## Arabidopsis thaliana At1g02080, Uncharacterized protein At1g02080

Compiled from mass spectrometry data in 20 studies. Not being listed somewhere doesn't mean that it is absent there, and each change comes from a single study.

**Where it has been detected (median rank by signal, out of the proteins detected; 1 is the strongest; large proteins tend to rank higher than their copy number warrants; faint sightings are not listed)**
* root; rank 1600 of 7100 (4 studies, 920 to 2000)
* leaf epidermis; rank 1300 of 3700 (1 study)
* leaf epidermis (Arabidopsis thaliana with Fusarium graminearum); rank 1300 of 3600 (1 study)
* seedling; rank 1900 of 4700 (7 studies, 1200 to 2700)
* whole plant; rank 2200 of 4500 (4 studies, 1700 to 2900)

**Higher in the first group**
* shoots of 14-day-old Arabidopsis thaliana seedlings grown on MS Gelzan plates; proUBQ10::sfGFP-MfnG (OMY-producing) vs wild type: 1.6-fold (n=3)

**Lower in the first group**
* whole seedlings of Arabidopsis thaliana Col-0 grown 3 days in the dark; 72 h white light vs 0 h (etiolated): 1.6-fold (n=3)

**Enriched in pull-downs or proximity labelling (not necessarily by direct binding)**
* streptavidin-enriched biotinylated proteins from aerial parts of estradiol-induced transgenic Arabidopsis thaliana plants; MKK1-TurboID pull-down vs TurboID alone: quantified only in MKK1-TurboID (n=3)
* anti-HA immunoprecipitates from Arabidopsis thaliana seedlings; 3HA-FBW2 pull-down vs Col-0 control: quantified only in FBW2 bait (n=4)
* immunoprecipitates from mitochondria-enriched fractions of Arabidopsis thaliana seedlings; RPL18 pull-down vs Col-0 control: quantified only in RPL18 IP (n=2)
* anti-GFP pull-downs from Arabidopsis thaliana seedlings; GFP-AGO1 pull-down vs Col-0 (no GFP) control pull-down, both after 1 h at 37°C: 21-fold (n=4)